# anapc1 (Anaphase-promoting complex subunit 1) in Danio rerio

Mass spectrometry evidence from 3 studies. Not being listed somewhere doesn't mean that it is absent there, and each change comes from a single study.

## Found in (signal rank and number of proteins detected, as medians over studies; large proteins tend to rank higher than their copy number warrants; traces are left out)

  sperm; #2100 of 4700 (1 study)
  PAC2 cells; #3600 of 6400 (1 study)
  larval trunk; #4800 of 6800 (1 study)